PGD – 6-phosphogluconate dehydrogenase, decarboxylating, Cavia porcellus

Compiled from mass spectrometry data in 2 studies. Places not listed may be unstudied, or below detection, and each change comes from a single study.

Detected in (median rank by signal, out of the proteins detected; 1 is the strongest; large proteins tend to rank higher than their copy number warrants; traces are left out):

- retina; rank 320 of 6600 (1 study)
- sclera; rank 360 of 6100 (1 study)
- choroid; rank 400 of 6700 (1 study)
- cochlea; rank 410 of 1300 (1 study)